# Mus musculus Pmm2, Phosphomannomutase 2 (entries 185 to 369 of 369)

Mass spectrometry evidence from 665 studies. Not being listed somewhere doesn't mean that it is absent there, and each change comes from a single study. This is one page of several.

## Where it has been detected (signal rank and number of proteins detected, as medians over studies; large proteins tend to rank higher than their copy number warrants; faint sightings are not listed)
* naive CD4+ T cells | rank 1400 of 3500 (4 studies, 900 to 1900)
* spinal cord stem cell cultures | rank 2000 of 7700 (1 study)
* bone marrow monocytes | rank 1500 of 4100 (1 study)
* fetal liver HSPCs | rank 1400 of 3800 (1 study)
* Neuro-2a cells | rank 2000 of 6900 (3 studies, 970 to 2000)
* LM3 cells | rank 1800 of 5800 (1 study)
* bEnd.3 cells | rank 1700 of 5300 (2 studies, 1300 to 2200)
* bone marrow-derived macrophages (Mus musculus with Mycobacterium avium) | rank 1100 of 2100 (1 study)
* brain endothelial cells | rank 1700 of 4900 (4 studies, 1500 to 1900)
* embryo | rank 1800 of 5400 (2 studies, 1700 to 1800)
* mesangial cells | rank 1400 of 3500 (1 study)
* calvarial osteoblasts | rank 1700 of 4800 (1 study)
* back skin dermis | rank 1100 of 1900 (1 study)
* AML cells | rank 1800 of 5600 (1 study)
* mammary tumor cells | rank 1300 of 2800 (2 studies, 1100 to 1500)
* late 1-cell embryo | rank 1800 of 5200 (2 studies, 1400 to 2200)
* back skin | rank 1500 of 3600 (1 study)
* neocortex | rank 1800 of 5100 (1 study)
* skin fibroblasts | rank 1800 of 5400 (1 study)
* N9 microglia | rank 2000 of 6300 (1 study)
* iKras PDAC cells | rank 1800 of 5100 (1 study)
* Pfa1 cells | rank 1600 of 4100 (1 study)
* splenic CD4+ T cells | rank 1000 of 1700 (1 study)
* bone marrow pro/pre-B cells | rank 1700 of 4200 (1 study)
* embryonic cerebral cortex | rank 2000 of 6200 (2 studies, 1800 to 2200)
* B cells | rank 2000 of 6000 (3 studies, 1500 to 2500)
* blood plasma | rank 1200 of 1900 (2 studies, 990 to 1300)
* heart infarct border zone | rank 1400 of 2900 (1 study)
* fibroblasts | rank 2100 of 6400 (2 studies, 1600 to 2600)
* hepatoma cells | rank 2500 of 8600 (1 study)
* Th2 cells | rank 2200 of 7200 (2 studies, 1400 to 3100)
* kidney tubules | rank 2100 of 6100 (2 studies, 1700 to 2400)
* sperm | rank 1700 of 4200 (3 studies, 1300 to 1800)
* MII oocytes | rank 1900 of 5200 (2 studies, 1500 to 2300)
* AML12 cells | rank 1700 of 4100 (3 studies, 1500 to 2400)
* ovary | rank 2200 of 6900 (2 studies, 1900 to 2500)
* RIL-175 cells | rank 1200 of 1900 (1 study)
* kidney cortex | rank 1100 of 1800 (1 study)
* neural retina | rank 2100 of 6200 (2 studies)
* cardiac outflow tract | rank 2100 of 6200 (1 study)
* lens fiber cells | rank 1300 of 2300 (1 study)
* pancreatic epithelial cells | rank 2000 of 5400 (1 study)
* dorsal root ganglion | rank 2400 of 7900 (3 studies, 2400 to 3400)
* cortex | rank 2300 of 6700 (1 study)
* alveolar type 2 cells | rank 1700 of 3700 (1 study)
* lung tumor-derived cells | rank 1200 of 1800 (1 study)
* cerebellum | rank 2100 of 5500 (9 studies, middle half 1700 to 2300)
* tibialis anterior muscle | rank 1300 of 2000 (3 studies, 970 to 1300)
* preCFU-E bone marrow progenitors | rank 1900 of 4400 (1 study)
* blood myeloid cells | rank 2200 of 6000 (1 study)
* mIMCD-3 cells | rank 2000 of 5100 (2 studies, 1800 to 2300)
* 2-cell embryo | rank 1400 of 2200 (1 study)
* thalamus | rank 2800 of 8800 (1 study)
* posterior presomitic mesoderm | rank 2500 of 7400 (1 study)
* head | rank 2200 of 5800 (1 study)
* somites | rank 2600 of 7500 (1 study)
* 1-cell embryo | rank 1500 of 2500 (1 study)
* lineage-negative bone marrow cells | rank 1900 of 4000 (1 study)
* forepaw | rank 1800 of 3500 (1 study)
* striatum | rank 2400 of 6100 (6 studies, 1300 to 3100)
* forebrain | rank 2600 of 7600 (1 study)
* preMegE bone marrow progenitors | rank 2000 of 4200 (1 study)
* synovial fluid | rank 1400 of 2000 (1 study)
* anterior presomitic mesoderm | rank 2700 of 7500 (1 study)
* lung adenocarcinoma cells | rank 2300 of 5500 (1 study)
* cortical GFP-negative cells | rank 1900 of 3900 (2 studies, 1800 to 2000)
* cortical neurons | rank 2400 of 6000 (5 studies, 1400 to 3100)
* primary myoblasts | rank 2400 of 6000 (1 study)
* granulosa cells | rank 1800 of 3200 (1 study)
* retina | rank 2100 of 4500 (10 studies, middle half 1500 to 2800)
* 3T3-L1 adipocytes | rank 1700 of 3000 (1 study)
* tendon | rank 1900 of 3600 (1 study)
* cortical astrocytes | rank 2600 of 6500 (1 study)
* J774A.1 cells | rank 2500 of 5900 (1 study)
* cerebral cortex | rank 2700 of 6800 (7 studies, 1600 to 3800)
* oocytes and preimplantation embryos | rank 1700 of 2600 (1 study)
* spinal cord | rank 1900 of 3500 (3 studies, 1800 to 2700)
* spermatogonia | rank 2800 of 7300 (1 study)
* aortic root | rank 1700 of 2400 (1 study)
* forebrain excitatory neurons | rank 2300 of 4700 (1 study)
* prefrontal cortex | rank 2700 of 6200 (3 studies)
* spinal cord neural stem cells | rank 2500 of 5400 (1 study)
* muscle satellite cells | rank 1800 of 2700 (1 study)
* embryonic stem cells | rank 2500 of 5100 (22 studies, middle half 1900 to 2900)
* inhibitory forebrain neurons | rank 2200 of 3800 (1 study)
* brain | rank 2700 of 5900 (29 studies, middle half 2200 to 3100)
* lens | rank 2000 of 3100 (2 studies, 1800 to 2200)
* mammary xenograft tumor (Homo sapiens with Mus musculus) | rank 3300 of 8100 (1 study)
* hippocampus | rank 2700 of 5400 (22 studies, middle half 2200 to 3200)
* osteoclasts | rank 2200 of 3400 (1 study)
* gastruloids | rank 2800 of 5500 (1 study)
* liver-recruited macrophages | rank 2600 of 4600 (1 study)
* E0771 cells | rank 2900 of 6000 (1 study)
* dentate gyrus | rank 2700 of 4700 (1 study)
* corpus callosum | rank 2700 of 4500 (1 study)
* midbrain | rank 2900 of 5100 (1 study)
* spermatocytes | rank 3400 of 7000 (1 study)
* nucleus accumbens | rank 3000 of 5400 (1 study)
* cortico-hippocampal neurons | rank 2500 of 3800 (1 study)
* hypothalamus | rank 3600 of 7100 (3 studies, 1100 to 4300)
* kidney medullary cells | rank 2800 of 4200 (1 study)
* astrocytes | rank 3600 of 6800 (2 studies, 2900 to 4200)
* hippocampal neurons | rank 3700 of 7300 (2 studies, 2800 to 4700)
* MH22a cells | rank 3500 of 6300 (1 study)
* cortical neurons (Mus musculus with West Nile virus) | rank 3200 of 4800 (1 study)
* primary neurons | rank 5000 of 9200 (1 study)
* embryo head | rank 4800 of 7400 (1 study)

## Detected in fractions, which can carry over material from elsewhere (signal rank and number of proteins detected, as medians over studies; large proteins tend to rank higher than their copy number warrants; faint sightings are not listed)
* blood plasma, extracellular vesicles | rank 260 of 1500 (1 study)
* mesothelial cells, cytosol | rank 430 of 4200 (1 study)
* C2C12 cells, cytoplasm | rank 720 of 6900 (1 study)
* brain microvessels, microvascular fragments | rank 840 of 9100 (1 study)
* liver, post-nuclear supernatant | rank 570 of 3800 (1 study)
* liver, cytoplasm | rank 790 of 6600 (1 study)
* bone marrow, cytoplasm | rank 900 of 7300 (1 study)
* gastrocnemius muscle, soluble fraction | rank 760 of 4300 (1 study)
* small intestinal epithelial cells, cytosol | rank 860 of 4900 (1 study)
* hepatic stellate cells, cytosol | rank 680 of 3100 (1 study)
* liver, nuclear extract | rank 1000 of 6500 (1 study)
* cancer-associated fibroblasts, culture medium | rank 770 of 3400 (1 study)
* primary hepatocytes, culture medium | rank 790 of 2900 (1 study)
* lung, nuclear extract | rank 1700 of 7400 (1 study)
* kidney, nuclear extract | rank 1700 of 7200 (1 study)
* mesothelial cells, membranes | rank 1600 of 6000 (1 study)
* gonadal white adipocytes, culture medium | rank 1800 of 6900 (1 study)
* embryonic stem cells, chromatin | rank 2000 of 7900 (1 study)
* cerebral cortex, synaptoneurosomes | rank 2400 of 8600 (1 study)

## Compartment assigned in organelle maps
* cytoplasm | liver

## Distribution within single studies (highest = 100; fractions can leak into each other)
* glomerular endothelial cells 100, podocytes 52, mesangial cells 43
* liver 100, kidney 48, brain 35
* spleen 100, lung 96, thymus 80, kidney 36
* liver 100, kidney 55, brain 37
* large intestine 100, stomach 61, liver 39, spleen 39, down to brain 14
* paw skin 100, sciatic nerve 42, dorsal spinal cord 36, dorsal root ganglion 28
* fractions of neural stem cells: cytosol 100, whole 46, nucleus 5
* fractions of 4T1 cells: large extracellular vesicles 100, small extracellular vesicles 82, blebbisomes 61, 2800 g pellet 55, down to motile vesicles 20

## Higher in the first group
* trametinib plus nintedanib (3 days) vs untreated, in secreted proteins in concentrated culture supernatant of mouse 9091 pancreatic cancer cells: 1.8x (n=3)
* 48 h vs 0 h, in mouse embryonic stem cell-derived gastruloids: 2.1x (n=3)
* 72 h vs 0 h, in mouse embryonic stem cell-derived gastruloids: 2.2x (n=3)
* 96 h vs 0 h, in mouse embryonic stem cell-derived gastruloids: 2.6x (n=3)
* 120 h vs 0 h, in mouse embryonic stem cell-derived gastruloids: 2x (n=3)
* differentiated enterocyte-like state (Wnt inhibition with IWP-2) vs crypt-like state (Wnt stimulation with CHIR99021), in mini-gut organoids grown from mouse Lgr5+ intestinal stem cells in Matrigel: 2.2x (n=3)
* differentiated (Wnt inhibition, IWP-2) vs crypt-like (Wnt stimulation, CHIR99021), in mini-gut organoids grown in Matrigel from mouse Lgr5+ intestinal stem cells: 2.2x (n=3)
* IgE and IL-33 vs untreated, in cultured primary mouse mast cells: 1.5x (n=4)
* IL-4 and IL-33 vs untreated, in cultured primary mouse mast cells: 1.8x (n=4)
* IgE, IL-4 and IL-33 vs untreated, in cultured primary mouse mast cells: 1.7x (n=4)
* 4F mini-oocytes (day 21) vs in vivo fully grown oocytes, in oocyte-like cells (mini-oocytes) induced in culture from mouse embryonic stem cells vs fully grown oocytes collected from ovaries of mice: 1.8x (n=3)
* 8F mini-oocytes (day 21) vs in vivo fully grown oocytes, in oocyte-like cells (mini-oocytes) induced in culture from mouse embryonic stem cells vs fully grown oocytes collected from ovaries of mice: 1.5x (n=3)
* valinomycin vs vehicle, in mouse NIH-3T3 fibroblasts: 2.2x (n=3)

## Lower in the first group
* anti-IgM + anti-CD40 (40 h) vs naive, in B cells purified from lymph nodes of adult C57BL/6 mice: 1.6x (n=3)
* anti-IgM + anti-CD40 + IL-4 (40 h) vs naive, in B cells purified from lymph nodes of adult C57BL/6 mice: 1.9x (n=3)
* anti-IgM + IL-4 (40 h) vs naive, in B cells purified from lymph nodes of adult C57BL/6 mice: 1.9x (n=3)
* high-fat diet vs normal chow diet, in interscapular brown adipose tissue of mice: 1.3x (n=4)
* CD3/CD28 stimulation for 48 h vs not stimulated, Foxk1 knockout, in CD8+ T cells from wild-type mice: 2.5x (n=4)
* wild-type C. rodentium-attached cells (6 dpi) vs uninfected, in EpCAM+ colonic epithelial cells sorted from distal colon of C57BL/6 mice: 2.3x (n=3)
* CRM12 C. rodentium-attached cells (6 dpi) vs uninfected, in EpCAM+ colonic epithelial cells sorted from distal colon of C57BL/6 mice: 2.2x (n=3)
* C. rodentium-attached vs non-attached cells, CRM12 infection at 6 dpi, in EpCAM+ colonic epithelial cells sorted from distal colon of C57BL/6 mice: 1.3x (n=3)
* CYLD-deficient vs wild-type, day 3 of reprogramming, in mouse embryonic fibroblasts and early iPSC colonies during reprogramming with Yamanaka factors: 3.5x (n=3)
* CYLD-deficient vs wild-type, day 4 of reprogramming, in mouse embryonic fibroblasts and early iPSC colonies during reprogramming with Yamanaka factors: 3.2x (n=3)
* epiblast-like stem cells (72 h) vs 2iL ground state, in mouse E14Tg2a embryonic stem cells: 1.6x (n=3)
* COX10 knockout vs wild type, in gastrocnemius muscle of adult male mice: 1.6x (n=3)
* Rbm20-R636Q homozygous (DCM) vs wild type, both given PBS, in hearts of mice: 1.6x (n=4)
* wild-type Citrobacter rodentium infection vs uninfected, in intestinal epithelial cells isolated from the colon of mice: 1.4x (n=2)
* valinomycin with oleic acid vs valinomycin alone, in mouse NIH-3T3 fibroblasts: 3.6x (n=3)
* activated (CD11a-positive) vs control (CD11a-negative) CD4+ T cells, in P2rx7 knockout mice, in flow-sorted splenic CD4+ T cells from Plasmodium chabaudi-infected mice at day 6 of infection: 1.7x (n=3)

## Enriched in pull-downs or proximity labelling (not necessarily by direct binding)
* BirA*-LSD1 pull-down vs BirA*-NLS, before retinoic acid, in streptavidin pull-downs from mouse embryonic stem cells stably expressing BirA* fusion proteins: 6.5x (n=4)
* hydroxylamine-treated vs no-hydroxylamine control, LPS-stimulated cells, in acyl-biotin exchange pull-downs from immortalized mouse bone marrow-derived macrophages: 3.3x (n=3)

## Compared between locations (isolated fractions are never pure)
* MoVes vs small EVs, in extracellular vesicles from mouse 4T1 breast cancer cells: 3.6x lower (n=3)
* MoVes vs large EVs, in extracellular vesicles from mouse 4T1 breast cancer cells: 5.8x lower (n=3)
* isolated brain endothelial cells vs full brain tissue, in Mus musculus: 2.4x higher (n=4)
* secretory progenitors and deep crypt secretory cells vs stem cells, in Mus musculus: 2.5x higher (n=3)
* GFP-positive interneurons vs GFP-negative cells, both sham, in Mus musculus: 2.5x lower (n=6)
* kidney vs brain, in Mus musculus: 1.5x higher (n=2)
* kidney vs liver, ZT4, in Mus musculus nuclear extract: 2.1x lower (n=3)
* kidney vs liver, ZT10, in Mus musculus nuclear extract: 2.6x lower (n=3)
* left atrium vs left ventricle, in heart tissue of mice: 1.5x lower (n=3)
* liver vs brain, in Mus musculus: 2.8x higher (n=2)
* liver vs brain, in Mus musculus: 2.7x higher (n=2)
* lung vs kidney, in Mus musculus: 2.2x higher (n=3)
* lung vs liver, ZT7, in Mus musculus nuclear extract: 1.5x lower (n=3)
* lung vs liver, ZT10, in Mus musculus nuclear extract: 3.6x lower (n=3)
* mesangial cells vs endothelial cells, in Mus musculus: 2x lower (n=5)
* nucleus vs whole cell input, in mouse neural stem cells: 8.7x lower (n=4)
* nucleus vs cytosol, in mouse neural stem cells: 19x lower (n=4)
* podocytes vs endothelial cells, in Mus musculus: 1.9x lower (n=5)
* TIS vs parental cell lysate, in Mus musculus T-cell blasts: 1.8x higher (n=3)